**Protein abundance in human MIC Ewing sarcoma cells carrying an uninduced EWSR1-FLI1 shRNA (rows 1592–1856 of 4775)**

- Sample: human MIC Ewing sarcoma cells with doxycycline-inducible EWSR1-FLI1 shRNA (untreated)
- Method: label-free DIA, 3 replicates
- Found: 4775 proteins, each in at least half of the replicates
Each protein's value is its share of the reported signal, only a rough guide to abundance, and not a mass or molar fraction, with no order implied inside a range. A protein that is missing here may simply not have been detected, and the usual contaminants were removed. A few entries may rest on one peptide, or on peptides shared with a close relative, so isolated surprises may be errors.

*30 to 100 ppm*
- ABCB6 – ATP-binding cassette sub-family B member 6 [Q9NP58]
- ACADVL – Very long-chain specific acyl-CoA dehydrogenase, mitochondrial [P49748]
- ADRM1 – Proteasomal ubiquitin receptor ADRM1 [Q16186]
- ALCAM – CD166 antigen [Q13740]
- ANKHD1 – Ankyrin repeat and KH domain-containing protein 1 [Q8IWZ3]
- AP1M1 – AP-1 complex subunit mu-1 [Q9BXS5]
- AQR – RNA helicase aquarius [O60306]
- ARHGAP1 – Rho GTPase-activating protein 1 [Q07960]
- ARHGAP35 – Rho GTPase-activating protein 35 [Q9NRY4]
- ARHGEF1 – Rho guanine nucleotide exchange factor 1 [Q92888]
- ARIH1 – E3 ubiquitin-protein ligase ARIH1 [Q9Y4X5]
- ASNS – Asparagine synthetase [glutamine-hydrolyzing] [P08243]
- ATP5PB – ATP synthase peripheral stalk subunit b, mitochondrial [P24539]
- ATP6V1G1 – V-type proton ATPase subunit G 1 [O75348]
- ATP6V1H – V-type proton ATPase subunit H [Q9UI12]
- ATXN2 – Ataxin-2 [Q99700]
- BAG2 – BAG family molecular chaperone regulator 2 [O95816]
- BAZ1A – Bromodomain adjacent to zinc finger domain protein 1A [Q9NRL2]
- BAZ2A – Bromodomain adjacent to zinc finger domain protein 2A [Q9UIF9]
- BCAT2 – Branched-chain-amino-acid aminotransferase, mitochondrial [O15382]
- BCCIP – BRCA2 and CDKN1A-interacting protein [Q9P287]
- CAPNS1 – Calpain small subunit 1 [P04632]
- CARS1 – Cysteine--tRNA ligase, cytoplasmic [P49589]
- CBR3 – Carbonyl reductase [NADPH] 3 [O75828]
- CCDC47 – PAT complex subunit CCDC47 [Q96A33]
- CCDC88A – Girdin [Q3V6T2]
- CDC73 – Parafibromin [Q6P1J9]
- CDK2 – Cyclin-dependent kinase 2 [P24941]
- CDKN2AIP – CDKN2A-interacting protein [Q9NXV6]
- CEBPZ – CCAAT/enhancer-binding protein zeta [Q03701]
- CEP170 – Centrosomal protein of 170 kDa [Q5SW79]
- CEP170B – Centrosomal protein of 170 kDa protein B [Q9Y4F5]
- CHCHD3 – MICOS complex subunit MIC19 [Q9NX63]
- CHLSN – Protein cholesin [Q9BRJ6]
- CHMP5 – Charged multivesicular body protein 5 [Q9NZZ3]
- CHORDC1 – Cysteine and histidine-rich domain-containing protein 1 [Q9UHD1]
- CIAPIN1 – Anamorsin [Q6FI81]
- CLTA – Clathrin light chain A [P09496]
- CNIH4 – Protein cornichon homolog 4 [Q9P003]
- CNN2 – Calponin-2 [Q99439]
- CNP – 2',3'-cyclic-nucleotide 3'-phosphodiesterase [P09543]
- COLGALT1 – Procollagen galactosyltransferase 1 [Q8NBJ5]
- COPS3 – COP9 signalosome complex subunit 3 [Q9UNS2]
- COPS8 – COP9 signalosome complex subunit 8 [Q99627]
- COPZ1 – Coatomer subunit zeta-1 [P61923]
- CRYZ – Quinone oxidoreductase [Q08257]
- CTNNBL1 – Beta-catenin-like protein 1 [Q8WYA6]
- CTPS2 – CTP synthase 2 [Q9NRF8]
- CUL5 – Cullin-5 [Q93034]
- CUTA – Protein CutA [O60888]
- CWC27 – Spliceosome-associated protein CWC27 homolog [Q6UX04]
- CYFIP1 – Cytoplasmic FMR1-interacting protein 1 [Q7L576]
- DERL1 – Derlin-1 [Q9BUN8]
- DFFA – DNA fragmentation factor subunit alpha [O00273]
- DHCR7 – 7-dehydrocholesterol reductase [Q9UBM7]
- DHX29 – ATP-dependent RNA helicase DHX29 [Q7Z478]
- DHX8 – ATP-dependent RNA helicase DHX8 [Q14562]
- DIDO1 – Death-inducer obliterator 1 [Q9BTC0]
- DLAT – Dihydrolipoyllysine-residue acetyltransferase component of pyruvate dehydrogenase complex, mitochondrial [P10515]
- DNAJC11 – DnaJ homolog subfamily C member 11 [Q9NVH1]
- DNAJC2 – DnaJ homolog subfamily C member 2 [Q99543]
- DNAJC7 – DnaJ homolog subfamily C member 7 [Q99615]
- DNM2 – Dynamin-2 [P50570]
- DUT – Deoxyuridine 5'-triphosphate nucleotidohydrolase, mitochondrial [P33316]
- EDC3 – Enhancer of mRNA-decapping protein 3 [Q96F86]
- EDF1 – Endothelial differentiation-related factor 1 [O60869]
- EHD1 – EH domain-containing protein 1 [Q9H4M9]
- EIF3K – Eukaryotic translation initiation factor 3 subunit K [Q9UBQ5]
- ELP2 – Elongator complex protein 2 [Q6IA86]
- EMSY – BRCA2-interacting transcriptional repressor EMSY [Q7Z589]
- ENAH – Protein enabled homolog [Q8N8S7]
- EPB41L1 – Band 4.1-like protein 1 [Q9H4G0]
- EPS15L1 – Epidermal growth factor receptor substrate 15-like 1 [Q9UBC2]
- ERH – Enhancer of rudimentary homolog [P84090]
- EXOSC6 – Exosome complex component MTR3 [Q5RKV6]
- EXOSC9 – Exosome complex component RRP45 [Q06265]
- FAF1 – FAS-associated factor 1 [Q9UNN5]
- FBXO38 – F-box only protein 38 [Q6PIJ6]
- FLOT1 – Flotillin-1 [O75955]
- FLOT2 – Flotillin-2 [Q14254]
- FNTA – Protein farnesyltransferase/geranylgeranyltransferase type-1 subunit alpha [P49354]
- FOXK2 – Forkhead box protein K2 [Q01167]
- GAPVD1 – GTPase-activating protein and VPS9 domain-containing protein 1 [Q14C86]
- GAR1 – H/ACA ribonucleoprotein complex subunit 1 [Q9NY12]
- GEMIN4 – Gem-associated protein 4 [P57678]
- GGCT – Gamma-glutamylcyclotransferase [O75223]
- GLDC – Glycine dehydrogenase (decarboxylating), mitochondrial [P23378]
- GMPR2 – GMP reductase 2 [Q9P2T1]
- GORASP2 – Golgi reassembly-stacking protein 2 [Q9H8Y8]
- GRSF1 – G-rich sequence factor 1 [Q12849]
- GSN – Gelsolin [P06396]
- GTF2F2 – General transcription factor IIF subunit 2 [P13984]
- HDGFL2 – Hepatoma-derived growth factor-related protein 2 [Q7Z4V5]
- HELLS – Lymphoid-specific helicase [Q9NRZ9]
- HNRNPLL – Heterogeneous nuclear ribonucleoprotein L-like [Q8WVV9]
- HSPG2 – Basement membrane-specific heparan sulfate proteoglycan core protein [P98160]
- IDI1 – Isopentenyl-diphosphate Delta-isomerase 1 [Q13907]
- IFT25 – Intraflagellar transport protein 25 homolog [Q9Y547]
- IK – Protein Red [Q13123]
- ILVBL – 2-hydroxyacyl-CoA lyase 2 [A1L0T0]
- INF2 – Inverted formin-2 [Q27J81]
- INTS1 – Integrator complex subunit 1 [Q8N201]
- INTS2 – Integrator complex subunit 2 [Q9H0H0]
- ITPA – Inosine triphosphate pyrophosphatase [Q9BY32]
- JUP – Junction plakoglobin [P14923]
- KIF11 – Kinesin-like protein KIF11 [P52732]
- KLC2 – Kinesin light chain 2 [Q9H0B6]
- KYAT3 – Kynurenine--oxoglutarate transaminase 3 [Q6YP21]
- LAMB1 – Laminin subunit beta-1 [P07942]
- LAS1L – Ribosomal biogenesis protein LAS1L [Q9Y4W2]
- LNPK – Endoplasmic reticulum junction formation protein lunapark [Q9C0E8]
- LSM14A – Protein LSM14 homolog A [Q8ND56]
- LSM14B – Protein LSM14 homolog B [Q9BX40]
- LSM7 – U6 snRNA-associated Sm-like protein LSm7 [Q9UK45]
- LSS – Lanosterol synthase [P48449]
- LUC7L – Putative RNA-binding protein Luc7-like 1 [Q9NQ29]
- LZTFL1 – Leucine zipper transcription factor-like protein 1 [Q9NQ48]
- MANF – Mesencephalic astrocyte-derived neurotrophic factor [P55145]
- MAP2K2 – Dual specificity mitogen-activated protein kinase kinase 2 [P36507]
- METAP1 – Methionine aminopeptidase 1 [P53582]
- MLEC – Malectin [Q14165]
- MPHOSPH10 – U3 small nucleolar ribonucleoprotein protein MPP10 [O00566]
- MRE11 – Double-strand break repair protein MRE11 [P49959]
- MRPL46 – Large ribosomal subunit protein mL46 [Q9H2W6]
- MTX1 – Metaxin-1 [Q13505]
- MYH14 – Myosin-14 [Q7Z406]
- NAA50 – N-alpha-acetyltransferase 50 [Q9GZZ1]
- NACA2 – Nascent polypeptide-associated complex subunit alpha-2 [Q9H009]
- NAGK – N-acetyl-D-glucosamine kinase [Q9UJ70]
- NCAPG2 – Condensin-2 complex subunit G2 [Q86XI2]
- NDUFA10 – NADH dehydrogenase [ubiquinone] 1 alpha subcomplex subunit 10, mitochondrial [O95299]
- NIFK – MKI67 FHA domain-interacting nucleolar phosphoprotein [Q9BYG3]
- NOL11 – Nucleolar protein 11 [Q9H8H0]
- NOL6 – Nucleolar protein 6 [Q9H6R4]
- NRBP1 – Nuclear receptor-binding protein [Q9UHY1]
- NSA2 – Ribosome biogenesis protein NSA2 homolog [O95478]
- NSDHL – Sterol-4-alpha-carboxylate 3-dehydrogenase, decarboxylating [Q15738]
- NUP153 – Nuclear pore complex protein Nup153 [P49790]
- NUP214 – Nuclear pore complex protein Nup214 [P35658]
- OAT – Ornithine aminotransferase, mitochondrial [P04181]
- OGFR – Opioid growth factor receptor [Q9NZT2]
- OSBP – Oxysterol-binding protein 1 [P22059]
- OSGEP – tRNA N6-adenosine threonylcarbamoyltransferase [Q9NPF4]
- PANK4 – 4'-phosphopantetheine phosphatase [Q9NVE7]
- PAPOLA – Poly(A) polymerase alpha [P51003]
- PCLO – Protein piccolo [Q9Y6V0]
- PCMT1 – Protein-L-isoaspartate(D-aspartate) O-methyltransferase [P22061]
- PCNP – PEST proteolytic signal-containing nuclear protein [Q8WW12]
- PCYT1A – Choline-phosphate cytidylyltransferase A [P49585]
- PDCD4 – Programmed cell death protein 4 [Q53EL6]
- PDHX – Pyruvate dehydrogenase protein X component, mitochondrial [O00330]
- PGM3 – Phosphoacetylglucosamine mutase [O95394]
- PGRMC2 – Membrane-associated progesterone receptor component 2 [O15173]
- PHKA2 – Phosphorylase b kinase regulatory subunit alpha, liver isoform [P46019]
- PIN1 – Peptidyl-prolyl cis-trans isomerase NIMA-interacting 1 [Q13526]
- PLRG1 – Pleiotropic regulator 1 [O43660]
- PM20D2 – Xaa-Arg dipeptidase [Q8IYS1]
- PMPCA – Mitochondrial-processing peptidase subunit alpha [Q10713]
- POLA1 – DNA polymerase alpha catalytic subunit [P09884]
- PPID – Peptidyl-prolyl cis-trans isomerase D [Q08752]
- PPIL1 – Peptidyl-prolyl cis-trans isomerase-like 1 [Q9Y3C6]
- PPP1CA – Serine/threonine-protein phosphatase PP1-alpha catalytic subunit [P62136]
- PPP1R7 – Protein phosphatase 1 regulatory subunit 7 [Q15435]
- PPP6R1 – Serine/threonine-protein phosphatase 6 regulatory subunit 1 [Q9UPN7]
- PRIM2 – DNA primase large subunit [P49643]
- PRKAR1A – cAMP-dependent protein kinase type I-alpha regulatory subunit [P10644]
- PRRC1 – Protein PRRC1 [Q96M27]
- PRX – Periaxin [Q9BXM0]
- PSMB6 – Proteasome subunit beta type-6 [P28072]
- PSMF1 – Proteasome inhibitor PI31 subunit [Q92530]
- PTK2B – Protein-tyrosine kinase 2-beta [Q14289]
- PTPA – Serine/threonine-protein phosphatase 2A activator [Q15257]
- PYM1 – Partner of Y14 and mago [Q9BRP8]
- QDPR – Dihydropteridine reductase [P09417]
- QTRT2 – Queuine tRNA-ribosyltransferase accessory subunit 2 [Q9H974]
- RAB11A – Ras-related protein Rab-11A [P62491]
- RAB3GAP1 – Rab3 GTPase-activating protein catalytic subunit [Q15042]
- RAB3GAP2 – Rab3 GTPase-activating protein non-catalytic subunit [Q9H2M9]
- RABGAP1 – Rab GTPase-activating protein 1 [Q9Y3P9]
- RABL6 – Rab-like protein 6 [Q3YEC7]
- RACGAP1 – Rac GTPase-activating protein 1 [Q9H0H5]
- RALGPS2 – Ras-specific guanine nucleotide-releasing factor RalGPS2 [Q86X27]
- RASGRP4 – RAS guanyl-releasing protein 4 [Q8TDF6]
- RBBP5 – Retinoblastoma-binding protein 5 [Q15291]
- RBM27 – RNA-binding protein 27 [Q9P2N5]
- RBM28 – RNA-binding protein 28 [Q9NW13]
- RFC3 – Replication factor C subunit 3 [P40938]
- RFC5 – Replication factor C subunit 5 [P40937]
- RIC8A – Chaperone Ric-8A [Q9NPQ8]
- RNF40 – E3 ubiquitin-protein ligase BRE1B [O75150]
- RNMT – mRNA cap guanine-N(7) methyltransferase [O43148]
- RPA3 – Replication protein A 14 kDa subunit [P35244]
- RPL26 – Large ribosomal subunit protein uL24 [P61254]
- RPS27A – Ubiquitin-ribosomal protein eS31 fusion protein [P62979]
- RRP9 – U3 small nucleolar RNA-interacting protein 2 [O43818]
- RRS1 – Ribosome biogenesis regulatory protein homolog [Q15050]
- SART1 – U4/U6.U5 tri-snRNP-associated protein 1 [O43290]
- SCRN1 – Secernin-1 [Q12765]
- SDHB – Succinate dehydrogenase [ubiquinone] iron-sulfur subunit, mitochondrial [P21912]
- SEC24D – Protein transport protein Sec24D [O94855]
- SEC61A1 – Protein transport protein Sec61 subunit alpha isoform 1 [P61619]
- SGTA – Small glutamine-rich tetratricopeptide repeat-containing protein alpha [O43765]
- SH3GL1 – Endophilin-A2 [Q99961]
- SHC1 – SHC-transforming protein 1 [P29353]
- SHROOM3 – Protein Shroom3 [Q8TF72]
- SKIC8 – Superkiller complex protein 8 [Q9GZS3]
- SLC16A1 – Monocarboxylate transporter 1 [P53985]
- SNRPB2 – U2 small nuclear ribonucleoprotein B'' [P08579]
- SNX3 – Sorting nexin-3 [O60493]
- SPART – Spartin [Q8N0X7]
- SPR – Sepiapterin reductase [P35270]
- SPTBN2 – Spectrin beta chain, non-erythrocytic 2 [O15020]
- SRI – Sorcin [P30626]
- ST13 – Hsc70-interacting protein [P50502]
- STAU2 – Double-stranded RNA-binding protein Staufen homolog 2 [Q9NUL3]
- STRN – Striatin [O43815]
- STX11 – Syntaxin-11 [O75558]
- STX12 – Syntaxin-12 [Q86Y82]
- STX7 – Syntaxin-7 [O15400]
- STXBP1 – Syntaxin-binding protein 1 [P61764]
- SUCLA2 – Succinate--CoA ligase [ADP-forming] subunit beta, mitochondrial [Q9P2R7]
- SUN2 – SUN domain-containing protein 2 [Q9UH99]
- TAF15 – TATA-binding protein-associated factor 2N [Q92804]
- TATDN1 – Deoxyribonuclease TATDN1 [Q6P1N9]
- TBCA – Tubulin-specific chaperone A [O75347]
- TBXAS1 – Thromboxane-A synthase [P24557]
- TECR – Very-long-chain enoyl-CoA reductase [Q9NZ01]
- TEX10 – Testis-expressed protein 10 [Q9NXF1]
- TFAM – Transcription factor A, mitochondrial [Q00059]
- THNSL1 – Threonine synthase-like 1 [Q8IYQ7]
- THOC6 – THO complex subunit 6 [Q86W42]
- TJP2 – Tight junction protein 2 [Q9UDY2]
- TK1 – Thymidine kinase, cytosolic [P04183]
- TM9SF4 – Transmembrane 9 superfamily member 4 [Q92544]
- TMED9 – Transmembrane emp24 domain-containing protein 9 [Q9BVK6]
- TMT1A – Thiol S-methyltransferase TMT1A [Q9H8H3]
- TNRC6B – Trinucleotide repeat-containing gene 6B protein [Q9UPQ9]
- TOR1AIP1 – Torsin-1A-interacting protein 1 [Q5JTV8]
- TPD52L2 – Tumor protein D54 [O43399]
- TRIP11 – Thyroid receptor-interacting protein 11 [Q15643]
- TRRAP – Transformation/transcription domain-associated protein [Q9Y4A5]
- TUBGCP3 – Gamma-tubulin complex component 3 [Q96CW5]
- TWF1 – Twinfilin-1 [Q12792]
- TXLNA – Alpha-taxilin [P40222]
- UBE2V2 – Ubiquitin-conjugating enzyme E2 variant 2 [Q15819]
- UBR5 – E3 ubiquitin-protein ligase UBR5 [O95071]
- UFM1 – Ubiquitin-fold modifier 1 [P61960]
- UGDH – UDP-glucose 6-dehydrogenase [O60701]
- UQCRFS1 – Cytochrome b-c1 complex subunit Rieske, mitochondrial [P47985]
- USP4 – Ubiquitin carboxyl-terminal hydrolase 4 [Q13107]
- USP8 – Ubiquitin carboxyl-terminal hydrolase 8 [P40818]
- UTP4 – U3 small nucleolar RNA-associated protein 4 homolog [Q969X6]
- VTA1 – Vacuolar protein sorting-associated protein VTA1 homolog [Q9NP79]
- WDFY1 – WD repeat and FYVE domain-containing protein 1 [Q8IWB7]
- WDR5 – WD repeat-containing protein 5 [P61964]
- WDR70 – WD repeat-containing protein 70 [Q9NW82]
- WDR82 – WD repeat-containing protein 82 [Q6UXN9]
- YKT6 – Synaptobrevin homolog YKT6 [O15498]
- YRDC – Threonylcarbamoyl-AMP synthase [Q86U90]
- YTHDF2 – YTH domain-containing family protein 2 [Q9Y5A9]
- ZC3H14 – Zinc finger CCCH domain-containing protein 14 [Q6PJT7]
- ZC3H18 – Zinc finger CCCH domain-containing protein 18 [Q86VM9]
- ZC3HAV1 – Zinc finger CCCH-type antiviral protein 1 [Q7Z2W4]
- ZMPSTE24 – CAAX prenyl protease 1 homolog [O75844]
- ZMYM3 – Zinc finger MYM-type protein 3 [Q14202]